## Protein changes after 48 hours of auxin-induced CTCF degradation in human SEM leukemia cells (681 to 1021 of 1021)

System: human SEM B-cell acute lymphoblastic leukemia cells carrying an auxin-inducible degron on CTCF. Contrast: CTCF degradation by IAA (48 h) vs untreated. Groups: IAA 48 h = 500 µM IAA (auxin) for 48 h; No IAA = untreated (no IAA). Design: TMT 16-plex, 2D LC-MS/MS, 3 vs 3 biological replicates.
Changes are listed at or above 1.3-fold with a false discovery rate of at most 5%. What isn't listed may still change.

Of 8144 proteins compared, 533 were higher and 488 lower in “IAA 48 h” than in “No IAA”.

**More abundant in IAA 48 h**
symbol	protein id	description	fold change	replicates agreeing
HEXIM1	O94992	Protein HEXIM1	1.4×	3/3
VCL	P18206	Vinculin	1.4×	3/3
AKTIP	Q9H8T0	AKT-interacting protein	1.4×	3/3
RGS14	O43566	Regulator of G-protein signaling 14	1.4×	3/3
CDK5	Q00535	Cyclin-dependent kinase 5	1.4×	3/3
GMEB2	Q9UKD1	Glucocorticoid modulatory element-binding protein 2	1.4×	3/3
PEA15	Q15121	Astrocytic phosphoprotein PEA-15	1.4×	3/3
SERPINB1	P30740	Leukocyte elastase inhibitor	1.4×	3/3
GZF1	Q9H116	GDNF-inducible zinc finger protein 1	1.4×	3/3
ZNF440	Q8IYI8	Zinc finger protein 440	1.4×	3/3
ZSWIM8	A7E2V4	Zinc finger SWIM domain-containing protein 8	1.4×	3/3
DMTF1	Q9Y222	Cyclin-D-binding Myb-like transcription factor 1	1.4×	3/3
RHBDD2	Q6NTF9	Rhomboid domain-containing protein 2	1.4×	3/3
PITPNM1	O00562	Membrane-associated phosphatidylinositol transfer protein 1	1.4×	3/3
HCG18_30293930_39aa	HCG18_30293930_39aa		1.4×	3/3
CNTRL_123884112_31aa	CNTRL_123884112_31aa		1.4×	3/3
TNS3	Q68CZ2	Tensin-3	1.4×	3/3
FUCA1	P04066	Tissue alpha-L-fucosidase	1.4×	3/3
MXD3	Q9BW11	Max dimerization protein 3	1.4×	3/3
C4A	P0C0L4	Complement C4-A	1.4×	3/3
ARSH	Q5FYA8	Arylsulfatase H	1.4×	3/3
AAMP	Q13685	Angio-associated migratory cell protein	1.4×	3/3
SEC22A	Q96IW7	Vesicle-trafficking protein SEC22a	1.4×	3/3
PXMP2	Q9NR77	Peroxisomal membrane protein 2	1.4×	3/3
NEU1	Q99519	Sialidase-1	1.4×	3/3
SLC12A4	Q9UP95	Solute carrier family 12 member 4	1.4×	3/3
uc003xde.2	uc003xde.2		1.4×	3/3
ETFDH	Q16134	Electron transfer flavoprotein-ubiquinone oxidoreductase, mitochondrial	1.4×	3/3
THBS1	P07996	Thrombospondin-1	1.4×	3/3
DALRD3	Q5D0E6	DALR anticodon-binding domain-containing protein 3	1.4×	3/3
TICAM1	Q8IUC6	TIR domain-containing adapter molecule 1	1.4×	3/3
CKAP2L	Q8IYA6	Cytoskeleton-associated protein 2-like	1.4×	3/3
MISP3	Q96FF7	Uncharacterized protein MISP3	1.4×	3/3
UNC119	Q13432	Protein unc-119 homolog A	1.4×	3/3
CHRDL1_110035441_467aa	CHRDL1_110035441_467aa		1.4×	3/3
PARVG	Q9HBI0	Gamma-parvin	1.4×	3/3
ARHGEF11	O15085	Rho guanine nucleotide exchange factor 11	1.4×	3/3
ACSS2	Q9NR19	Acetyl-coenzyme A synthetase, cytoplasmic	1.4×	3/3
RABGGTA	Q92696	Geranylgeranyl transferase type-2 subunit alpha	1.4×	3/3
CLIP1	P30622	CAP-Gly domain-containing linker protein 1	1.4×	3/3
SUDS3	Q9H7L9	Sin3 histone deacetylase corepressor complex component SDS3	1.4×	3/3
RAB8B	Q92930	Ras-related protein Rab-8B	1.4×	3/3
GAS7	O60861	Growth arrest-specific protein 7	1.4×	3/3
SLC12A5	Q9H2X9	Solute carrier family 12 member 5	1.4×	3/3
COL2A1	P02458	Collagen alpha-1(II) chain	1.4×	3/3
uc001vpm.3	uc001vpm.3		1.4×	3/3
NPC2	P61916	NPC intracellular cholesterol transporter 2	1.4×	3/3
MROH2B	Q7Z745	Maestro heat-like repeat-containing protein family member 2B	1.4×	3/3
PRNP	P04156	Major prion protein	1.4×	3/3
ATP2B4	P23634	Plasma membrane calcium-transporting ATPase 4	1.4×	3/3
ARHGAP25	P42331	Rho GTPase-activating protein 25	1.4×	3/3
PNPLA8	Q9NP80	Calcium-independent phospholipase A2-gamma	1.4×	3/3
PLCD1	P51178	1-phosphatidylinositol 4,5-bisphosphate phosphodiesterase delta-1	1.4×	3/3
MTMR9	Q96QG7	Myotubularin-related protein 9	1.4×	3/3
SLC30A7	Q8NEW0	Zinc transporter 7	1.4×	3/3
PFKFB4	Q16877	6-phosphofructo-2-kinase/fructose-2,6-bisphosphatase 4	1.4×	3/3
ANXA6	P08133	Annexin A6	1.4×	3/3
REEP6	Q96HR9	Receptor expression-enhancing protein 6	1.4×	3/3
MMAA	Q8IVH4	Methylmalonic aciduria type A protein, mitochondrial	1.4×	3/3
BCL6	P41182	B-cell lymphoma 6 protein	1.4×	3/3
NUDT14	O95848	Uridine diphosphate glucose pyrophosphatase NUDT14	1.4×	3/3
PDLIM7	Q9NR12	PDZ and LIM domain protein 7	1.4×	3/3
KANK3	Q6NY19	KN motif and ankyrin repeat domain-containing protein 3	1.4×	3/3
A0A087WT57	A0A087WT57	Uncharacterized protein	1.4×	3/3
SNX8	Q9Y5X2	Sorting nexin-8	1.4×	3/3
CCP110_19535282_20aa	CCP110_19535282_20aa		1.4×	3/3
CNST_246754913_12aa	CNST_246754913_12aa		1.4×	3/3
MTMR6	Q9Y217	Phosphatidylinositol-3,5-bisphosphate 3-phosphatase MTMR6	1.4×	3/3
PPP6R2	O75170	Serine/threonine-protein phosphatase 6 regulatory subunit 2	1.4×	3/3
ZNF436	Q9C0F3	Zinc finger protein 436	1.4×	3/3
PARP10	Q53GL7	Protein mono-ADP-ribosyltransferase PARP10	1.4×	3/3
RAB27A	P51159	Ras-related protein Rab-27A	1.4×	3/3
BCAP29	Q9UHQ4	B-cell receptor-associated protein 29	1.4×	3/3
MAFG	O15525	Transcription factor MafG	1.4×	3/3
TMX4	Q9H1E5	Thioredoxin-related transmembrane protein 4	1.4×	3/3
CROCC	Q5TZA2	Rootletin	1.4×	3/3
STAT2	P52630	Signal transducer and activator of transcription 2	1.4×	3/3
MBD4	O95243	Methyl-CpG-binding domain protein 4	1.4×	3/3
DCUN1D3	Q8IWE4	DCN1-like protein 3	1.4×	3/3
KLHL36	Q8N4N3	Kelch-like protein 36	1.4×	3/3
SYTL1	Q8IYJ3	Synaptotagmin-like protein 1	1.4×	3/3
CNNM4	Q6P4Q7	Metal transporter CNNM4	1.4×	3/3
TRIOBP	Q9H2D6	TRIO and F-actin-binding protein	1.4×	3/3
DENND5B	Q6ZUT9	DENN domain-containing protein 5B	1.4×	3/3
LIMA1	Q9UHB6	LIM domain and actin-binding protein 1	1.4×	3/3
STX3	Q13277	Syntaxin-3	1.4×	3/3
ALS2CL	Q60I27	ALS2 C-terminal-like protein	1.4×	3/3
YPEL5	P62699	Protein yippee-like 5	1.4×	3/3
PITPNA	Q00169	Phosphatidylinositol transfer protein alpha isoform	1.4×	3/3
CDC25A_48229573_72aa	CDC25A_48229573_72aa		1.3×	3/3
TCP11L1	Q9NUJ3	T-complex protein 11-like protein 1	1.3×	3/3
NFKB2	Q00653	Nuclear factor NF-kappa-B p100 subunit	1.3×	3/3
STAM2	O75886	Signal transducing adapter molecule 2	1.3×	3/3
CCDC186	Q7Z3E2	Coiled-coil domain-containing protein 186	1.3×	3/3
PHF1	O43189	PHD finger protein 1	1.3×	3/3
VAMP5	O95183	Vesicle-associated membrane protein 5	1.3×	3/3
PCTP	Q9UKL6	Phosphatidylcholine transfer protein	1.3×	3/3
PLCG1	P19174	1-phosphatidylinositol 4,5-bisphosphate phosphodiesterase gamma-1	1.3×	3/3
CCPG1	Q9ULG6	Cell cycle progression protein 1	1.3×	3/3
SLC9A6	Q92581	Sodium/hydrogen exchanger 6	1.3×	3/3
GLCE	O94923	D-glucuronyl C5-epimerase	1.3×	3/3
COL1A2	P08123	Collagen alpha-2(I) chain	1.3×	3/3
KIF18B	Q86Y91	Kinesin-like protein KIF18B	1.3×	3/3
TOM1	O60784	Target of Myb1 membrane trafficking protein	1.3×	3/3
TBC1D10A	Q9BXI6	TBC1 domain family member 10A	1.3×	3/3
PRG4	Q92954	Proteoglycan 4	1.3×	3/3
MBOAT7	Q96N66	Membrane-bound acylglycerophosphatidylinositol O-acyltransferase MBOAT7	1.3×	3/3
FASTK	Q14296	Fas-activated serine/threonine kinase	1.3×	3/3
S100A11	P31949	Protein S100-A11	1.3×	3/3
NBPF5P	Q86XG9	Putative NBPF family member NBPF5	1.3×	3/3
CHN1_175870066_103aa	CHN1_175870066_103aa		1.3×	3/3
FDXR	P22570	NADPH:adrenodoxin oxidoreductase, mitochondrial	1.3×	3/3
UBE2J1	Q9Y385	Ubiquitin-conjugating enzyme E2 J1	1.3×	3/3
IL16	Q14005	Pro-interleukin-16	1.3×	3/3
C14orf93	Q9H972	Uncharacterized protein C14orf93	1.3×	3/3
RNASEL	Q05823	2-5A-dependent ribonuclease	1.3×	3/3
ABHD16A	O95870	Phosphatidylserine lipase ABHD16A	1.3×	3/3
DGKQ	P52824	Diacylglycerol kinase theta	1.3×	3/3
SCARB2	Q14108	Lysosome membrane protein 2	1.3×	3/3
TOR4A	Q9NXH8	Torsin-4A	1.3×	3/3
HS6ST1	O60243	Heparan-sulfate 6-O-sulfotransferase 1	1.3×	3/3
TPST2	O60704	Protein-tyrosine sulfotransferase 2	1.3×	3/3
LRP10	Q7Z4F1	Low-density lipoprotein receptor-related protein 10	1.3×	3/3
MAP2K5_67835333_107aa	MAP2K5_67835333_107aa		1.3×	3/3
ISG15	P05161	Ubiquitin-like protein ISG15	1.3×	3/3
PLEKHM2	Q8IWE5	Pleckstrin homology domain-containing family M member 2	1.3×	3/3
TNS1	Q9HBL0	Tensin-1	1.3×	3/3
MALT1	Q9UDY8	Mucosa-associated lymphoid tissue lymphoma translocation protein 1	1.3×	3/3
AGPAT4	Q9NRZ5	1-acyl-sn-glycerol-3-phosphate acyltransferase delta	1.3×	3/3
TRIP10	Q15642	Cdc42-interacting protein 4	1.3×	3/3
SH3GLB1	Q9Y371	Endophilin-B1	1.3×	3/3
ARAP1	Q96P48	Arf-GAP with Rho-GAP domain, ANK repeat and PH domain-containing protein 1	1.3×	3/3
HPS1	Q92902	BLOC-3 complex member HPS1	1.3×	3/3
SLFN12	Q8IYM2	Ribonuclease SLFN12	1.3×	3/3
RAB3D	O95716	Ras-related protein Rab-3D	1.3×	3/3
SLC12A6	Q9UHW9	Solute carrier family 12 member 6	1.3×	3/3
ARHGAP9	Q9BRR9	Rho GTPase-activating protein 9	1.3×	3/3
JMJD7	P0C870	Bifunctional peptidase and (3S)-lysyl hydroxylase JMJD7	1.3×	3/3
hCG_1987383	D3DTP7	Phospholipid scramblase	1.3×	3/3
BET1L	Q9NYM9	BET1-like protein	1.3×	3/3
CNN2	Q99439	Calponin-2	1.3×	3/3
CLTB	P09497	Clathrin light chain B	1.3×	3/3
ASS1	P00966	Argininosuccinate synthase	1.3×	3/3
FLYWCH1	Q4VC44	FLYWCH-type zinc finger-containing protein 1	1.3×	3/3
RGL1	Q9NZL6	Ral guanine nucleotide dissociation stimulator-like 1	1.3×	3/3
VAV1	P15498	Proto-oncogene vav	1.3×	3/3
ACOX1	Q15067	Peroxisomal acyl-coenzyme A oxidase 1	1.3×	3/3
GIMAP4	Q9NUV9	GTPase IMAP family member 4	1.3×	3/3
CDS2	O95674	Phosphatidate cytidylyltransferase 2	1.3×	3/3
GABPB2	Q8TAK5	GA-binding protein subunit beta-2	1.3×	3/3
B4E0A1	B4E0A1	cDNA FLJ56277, highly similar to Toll-like receptor 9	1.3×	3/3
ZNF850	A8MQ14	Zinc finger protein 850	1.3×	3/3
APOBEC3B	Q9UH17	DNA dC->dU-editing enzyme APOBEC-3B	1.3×	3/3
KHNYN	O15037	Protein KHNYN	1.3×	3/3
TNKS2	Q9H2K2	Poly [ADP-ribose] polymerase tankyrase-2	1.3×	3/3
DNAJC5	Q9H3Z4	DnaJ homolog subfamily C member 5	1.3×	3/3
LIMD2	Q9BT23	LIM domain-containing protein 2	1.3×	3/3
PIK3C2B	O00750	Phosphatidylinositol 4-phosphate 3-kinase C2 domain-containing subunit beta	1.3×	3/3
Q6ZSP8	Q6ZSP8	Glutathione S-transferase	1.3×	3/3
SH3PXD2A	Q5TCZ1	SH3 and PX domain-containing protein 2A	1.3×	3/3
SYNGR2	O43760	Synaptogyrin-2	1.3×	3/3
DNAJB4	Q9UDY4	DnaJ homolog subfamily B member 4	1.3×	3/3
MYO1E	Q12965	Unconventional myosin-Ie	1.3×	3/3
CFAP58	Q5T655	Cilia- and flagella-associated protein 58	1.3×	3/3
PRDX5	P30044	Peroxiredoxin-5, mitochondrial	1.3×	3/3
BEND5	Q7L4P6	BEN domain-containing protein 5	1.3×	3/3
STX1A	X5D7S1	Syntaxin 1A isoform B	1.3×	3/3
BLVRB	P30043	Flavin reductase (NADPH)	1.3×	3/3
RRAS2	P62070	Ras-related protein R-Ras2	1.3×	3/3
GNB5	O14775	Guanine nucleotide-binding protein subunit beta-5	1.3×	3/3
TADA3	O75528	Transcriptional adapter 3	1.3×	3/3
TNFAIP8L2	Q6P589	Tumor necrosis factor alpha-induced protein 8-like protein 2	1.3×	3/3
PLXNB1	O43157	Plexin-B1	1.3×	3/3
ZBTB3	Q9H5J0	Zinc finger and BTB domain-containing protein 3	1.3×	3/3
SLC12A7	Q9Y666	Solute carrier family 12 member 7	1.3×	3/3
DEF6	Q9H4E7	Differentially expressed in FDCP 6 homolog	1.3×	3/3
TADA2B	Q86TJ2	Transcriptional adapter 2-beta	1.3×	3/3
MAP3K6	O95382	Mitogen-activated protein kinase kinase kinase 6	1.3×	3/3
MAP3K2	Q9Y2U5	Mitogen-activated protein kinase kinase kinase 2	1.3×	3/3
ZNF524	Q96C55	Zinc finger protein 524	1.3×	3/3
H0Y858	H0Y858	Toll-like receptor 9	1.3×	3/3
ELK3	P41970	ETS domain-containing protein Elk-3	1.3×	3/3
RIPK1	Q13546	Receptor-interacting serine/threonine-protein kinase 1	1.3×	3/3
MAST2	Q6P0Q8	Microtubule-associated serine/threonine-protein kinase 2	1.3×	3/3
COL11A1_103573866_12aa	COL11A1_103573866_12aa		1.3×	3/3
EML3	Q32P44	Echinoderm microtubule-associated protein-like 3	1.3×	3/3
ULK3	Q6PHR2	Serine/threonine-protein kinase ULK3	1.3×	3/3
THEMIS2	Q5TEJ8	Protein THEMIS2	1.3×	3/3
MGAT2	Q10469	Alpha-1,6-mannosyl-glycoprotein 2-beta-N-acetylglucosaminyltransferase	1.3×	3/3
NEDD9	Q14511	Enhancer of filamentation 1	1.3×	3/3
SLC26A2	P50443	Sulfate transporter	1.3×	3/3
FHIP2B	Q86V87	FHF complex subunit HOOK-interacting protein 2B	1.3×	3/3
GMIP	Q9P107	GEM-interacting protein	1.3×	3/3

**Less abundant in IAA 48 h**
gene	accession	name	fold change	replicates agreeing
UTP25	Q68CQ4	U3 small nucleolar RNA-associated protein 25 homolog	1.4×	3/3
OBI1	Q5W0B1	ORC ubiquitin ligase 1	1.4×	3/3
NACA	E9PAV3	Nascent polypeptide-associated complex subunit alpha, muscle-specific form	1.4×	3/3
RADX	Q6NSI4	RPA-related protein RADX	1.4×	3/3
NOB1	Q9ULX3	RNA-binding protein NOB1	1.4×	3/3
ZNF806	P0C7X5	Zinc finger protein 806	1.4×	3/3
KIF21A	Q7Z4S6	Kinesin-like protein KIF21A	1.4×	3/3
ITPR2	Q14571	Inositol 1,4,5-trisphosphate-gated calcium channel ITPR2	1.4×	3/3
NPM3	O75607	Nucleoplasmin-3	1.4×	3/3
GEMIN5	Q8TEQ6	Gem-associated protein 5	1.4×	3/3
NOA1	Q8NC60	Nitric oxide-associated protein 1	1.4×	3/3
MYCBP2	O75592	E3 ubiquitin-protein ligase MYCBP2	1.4×	3/3
TPT1	P13693	Translationally-controlled tumor protein	1.4×	3/3
SOWAHD	A6NJG2	Ankyrin repeat domain-containing protein SOWAHD	1.4×	3/3
ADAM10	O14672	Disintegrin and metalloproteinase domain-containing protein 10	1.4×	3/3
POLR3D	P05423	DNA-directed RNA polymerase III subunit RPC4	1.4×	3/3
STXBP4	Q6ZWJ1	Syntaxin-binding protein 4	1.4×	3/3
UBAC2	Q8NBM4	Ubiquitin-associated domain-containing protein 2	1.4×	3/3
PPRC1	Q5VV67	Peroxisome proliferator-activated receptor gamma coactivator-related protein 1	1.4×	3/3
SLC35B2	Q8TB61	Adenosine 3'-phospho 5'-phosphosulfate transporter 1	1.4×	3/3
MRM2	Q9UI43	rRNA methyltransferase 2, mitochondrial	1.4×	3/3
ADK	P55263	Adenosine kinase	1.4×	3/3
TYMS	P04818	Thymidylate synthase	1.4×	3/3
HDDC3	Q8N4P3	Guanosine-3',5'-bis(diphosphate) 3'-pyrophosphohydrolase MESH1	1.4×	3/3
B7Z518	B7Z518	cDNA FLJ55237, highly similar to Homo sapiens activating signal cointegrator 1 complex subunit 1 (ASCC1), mRNA	1.4×	3/3
DHPS	P49366	Deoxyhypusine synthase	1.4×	3/3
VWA8	A3KMH1	von Willebrand factor A domain-containing protein 8	1.4×	3/3
GNL3	Q9BVP2	Guanine nucleotide-binding protein-like 3	1.4×	3/3
RRP12	Q5JTH9	RRP12-like protein	1.4×	3/3
GAB2	Q9UQC2	GRB2-associated-binding protein 2	1.4×	3/3
ZC3HAV1L	Q96H79	Zinc finger CCCH-type antiviral protein 1-like	1.3×	3/3
PRKCE	Q02156	Protein kinase C epsilon type	1.3×	3/3
SRPK2	P78362	SRSF protein kinase 2	1.3×	3/3
HK2	P52789	Hexokinase-2	1.3×	3/3
EIF4B	P23588	Eukaryotic translation initiation factor 4B	1.3×	3/3
TCF4	P15884	Transcription factor 4	1.3×	3/3
NOC4L	Q9BVI4	Nucleolar complex protein 4 homolog	1.3×	3/3
CFAP210	Q0VFZ6	Cilia- and flagella- associated protein 210	1.3×	3/3
NUFIP1	Q9UHK0	FMR1-interacting protein NUFIP1	1.3×	3/3
HYPK	Q9NX55	Huntingtin-interacting protein K	1.3×	3/3
DKFZp779J0967	Q5HYC6	Uncharacterized protein DKFZp779J0967	1.3×	3/3
UBAP2	Q5T6F2	Ubiquitin-associated protein 2	1.3×	3/3
MTO1	Q9Y2Z2	5-taurinomethyluridine-[tRNA] synthase subunit MTO1, mitochondrial	1.3×	3/3
ABCC4	O15439	ATP-binding cassette sub-family C member 4	1.3×	3/3
IKZF3	Q9UKT9	Zinc finger protein Aiolos	1.3×	3/3
KLF16	Q9BXK1	Krueppel-like factor 16	1.3×	3/3
SNRPD1	P62314	Small nuclear ribonucleoprotein Sm D1	1.3×	3/3
SMIM12	Q96EX1	Small integral membrane protein 12	1.3×	3/3
EPC2	Q52LR7	Enhancer of polycomb homolog 2	1.3×	3/3
EXOC1	Q9NV70	Exocyst complex component 1	1.3×	3/3
MYBBP1A	Q9BQG0	Myb-binding protein 1A	1.3×	3/3
PRIM2	P49643	DNA primase large subunit	1.3×	3/3
RTTN	Q86VV8	Rotatin	1.3×	3/3
SURF6	O75683	Surfeit locus protein 6	1.3×	3/3
IPO4	Q8TEX9	Importin-4	1.3×	3/3
NOL11	Q9H8H0	Nucleolar protein 11	1.3×	3/3
PRIM1	P49642	DNA primase small subunit	1.3×	3/3
RRS1	Q15050	Ribosome biogenesis regulatory protein homolog	1.3×	3/3
RRM1	P23921	Ribonucleoside-diphosphate reductase large subunit	1.3×	3/3
PCCA	P05165	Propionyl-CoA carboxylase alpha chain, mitochondrial	1.3×	3/3
CEP135	Q66GS9	Centrosomal protein of 135 kDa	1.3×	3/3
E9PCH4	E9PCH4	Rap guanine nucleotide exchange factor 6	1.3×	3/3
TBC1D14	Q9P2M4	TBC1 domain family member 14	1.3×	3/3
SERF2	P84101	Small EDRK-rich factor 2	1.3×	3/3
MBLAC2	Q68D91	Acyl-coenzyme A thioesterase MBLAC2	1.3×	3/3
SAAL1	Q96ER3	Protein SAAL1	1.3×	3/3
FBRSL1	A0A3B3IRR3	Fibrosin-1-like protein	1.3×	3/3
SLC39A10	Q9ULF5	Zinc transporter ZIP10	1.3×	3/3
Q9P0H6	Q9P0H6	AD-012 protein	1.3×	3/3
TSFM	P43897	Elongation factor Ts, mitochondrial	1.3×	3/3
BTF3	P20290	Transcription factor BTF3	1.3×	3/3
CDCA7L	Q96GN5	Cell division cycle-associated 7-like protein	1.3×	3/3
ASCC1	Q8N9N2	Activating signal cointegrator 1 complex subunit 1	1.3×	3/3
ABLIM1	O14639	Actin-binding LIM protein 1	1.3×	3/3
B4DJQ9	B4DJQ9	cDNA FLJ57510, highly similar to YY1-associated factor 2	1.3×	3/3
RPIA	P49247	Ribose-5-phosphate isomerase	1.3×	3/3
IRF2BP2	Q7Z5L9	Interferon regulatory factor 2-binding protein 2	1.3×	3/3
RBM28	Q9NW13	RNA-binding protein 28	1.3×	3/3
LARP4	Q71RC2	La-related protein 4	1.3×	3/3
VAMP8	Q9BV40	Vesicle-associated membrane protein 8	1.3×	3/3
JADE1	Q6IE81	Protein Jade-1	1.3×	3/3
SATB1	Q01826	DNA-binding protein SATB1	1.3×	3/3
SINHCAF	Q9NP50	SIN3-HDAC complex-associated factor	1.3×	3/3
COG7	P83436	Conserved oligomeric Golgi complex subunit 7	1.3×	3/3
ACACA	Q13085	Acetyl-CoA carboxylase 1	1.3×	3/3
SCAMP1	O15126	Secretory carrier-associated membrane protein 1	1.3×	3/3
GNB1L	Q9BYB4	Guanine nucleotide-binding protein subunit beta-like protein 1	1.3×	3/3
USP22	Q9UPT9	Ubiquitin carboxyl-terminal hydrolase 22	1.3×	3/3
MTR	Q99707	Methionine synthase	1.3×	3/3
DIS3L2	Q8IYB7	DIS3-like exonuclease 2	1.3×	3/3
HNRNPA1	P09651	Heterogeneous nuclear ribonucleoprotein A1	1.3×	3/3
TYW3	Q6IPR3	tRNA wybutosine-synthesizing protein 3 homolog	1.3×	3/3
FBXO41	Q8TF61	F-box only protein 41	1.3×	3/3
TCHP	Q9BT92	Trichoplein keratin filament-binding protein	1.3×	3/3
CCDC137	Q6PK04	Coiled-coil domain-containing protein 137	1.3×	3/3
SRP54	P61011	Signal recognition particle subunit SRP54	1.3×	3/3
MSH3	P20585	DNA mismatch repair protein Msh3	1.3×	3/3
IREB2	P48200	Iron-responsive element-binding protein 2	1.3×	3/3
FAM234B	A2RU67	Protein FAM234B	1.3×	3/3
TTC3	P53804	E3 ubiquitin-protein ligase TTC3	1.3×	3/3
WDR43	Q15061	WD repeat-containing protein 43	1.3×	3/3
SLC5A6	Q9Y289	Sodium-dependent multivitamin transporter	1.3×	3/3
TFB2M	Q9H5Q4	Dimethyladenosine transferase 2, mitochondrial	1.3×	3/3
NOL8	Q76FK4	Nucleolar protein 8	1.3×	3/3
MTHFD2L	Q9H903	Bifunctional methylenetetrahydrofolate dehydrogenase/cyclohydrolase 2, mitochondrial	1.3×	3/3
MNAT1	P51948	CDK-activating kinase assembly factor MAT1	1.3×	3/3
NCOA2	Q15596	Nuclear receptor coactivator 2	1.3×	3/3
SERBP1	Q8NC51	SERPINE1 mRNA-binding protein 1	1.3×	3/3
MRTO4	Q9UKD2	mRNA turnover protein 4 homolog	1.3×	3/3
PHF8	Q9UPP1	Histone lysine demethylase PHF8	1.3×	3/3
RAPGEF2	Q9Y4G8	Rap guanine nucleotide exchange factor 2	1.3×	3/3
POLQ	Q96SE4	DNA polymerase theta	1.3×	3/3
MYO10	Q9HD67	Unconventional myosin-X	1.3×	3/3
TTC28	Q96AY4	Tetratricopeptide repeat protein 28	1.3×	3/3
SATB2	Q9UPW6	DNA-binding protein SATB2	1.3×	3/3
MRPS35	P82673	Small ribosomal subunit protein mS35	1.3×	3/3
PTGES3L-AARSD1	C9J5N1	PTGES3L-AARSD1 readthrough	1.3×	3/3
ZEB2	O60315	Zinc finger E-box-binding homeobox 2	1.3×	3/3
GATB	O75879	Glutamyl-tRNA(Gln) amidotransferase subunit B, mitochondrial	1.3×	3/3
KIAA0586	Q9BVV6	Protein TALPID3	1.3×	3/3
AASDHPPT	Q9NRN7	L-aminoadipate-semialdehyde dehydrogenase-phosphopantetheinyl transferase	1.3×	3/3
TENM3	Q9P273	Teneurin-3	1.3×	3/3
PAX5	Q02548	Paired box protein Pax-5	1.3×	3/3
DHX37	Q8IY37	Probable ATP-dependent RNA helicase DHX37	1.3×	3/3
NSMCE4A	Q9NXX6	Non-structural maintenance of chromosomes element 4 homolog A	1.3×	3/3
STRAP	Q9Y3F4	Serine-threonine kinase receptor-associated protein	1.3×	3/3
PTPRG-AS1_62303513_11aa	PTPRG-AS1_62303513_11aa		1.3×	3/3
USP45	Q70EL2	Ubiquitin carboxyl-terminal hydrolase 45	1.3×	3/3
ZC3H7A	Q8IWR0	Zinc finger CCCH domain-containing protein 7A	1.3×	3/3
STX8	Q9UNK0	Syntaxin-8	1.3×	3/3
EIF5A	P63241	Eukaryotic translation initiation factor 5A-1	1.3×	3/3
DDX56	Q9NY93	Probable ATP-dependent RNA helicase DDX56	1.3×	3/3
RRP7A	Q9Y3A4	Ribosomal RNA-processing protein 7 homolog A	1.3×	3/3
GRSF1	Q12849	G-rich sequence factor 1	1.3×	3/3
UTP20	O75691	Small subunit processome component 20 homolog	1.3×	3/3
ZFYVE9	O95405	Zinc finger FYVE domain-containing protein 9	1.3×	3/3
TBCK	Q8TEA7	TBC domain-containing protein kinase-like protein	1.3×	3/3
TTF2	Q9UNY4	Transcription termination factor 2	1.3×	3/3
CAMKK2	Q96RR4	Calcium/calmodulin-dependent protein kinase kinase 2	1.3×	3/3
WWP2	O00308	NEDD4-like E3 ubiquitin-protein ligase WWP2	1.3×	3/3
SLX9	Q9NSI2	Ribosome biogenesis protein SLX9 homolog	1.3×	3/3
NECTIN3	Q9NQS3	Nectin-3	1.3×	3/3
ZNF566	Q969W8	Zinc finger protein 566	1.3×	3/3
NME2	P22392	Nucleoside diphosphate kinase B	1.3×	3/3
SNTB1	Q13884	Beta-1-syntrophin	1.3×	3/3
CTSC	P53634	Dipeptidyl peptidase 1	1.3×	3/3
CRACD	Q6ZU35	Capping protein-inhibiting regulator of actin dynamics	1.3×	3/3
PRMT3	O60678	Protein arginine N-methyltransferase 3	1.3×	3/3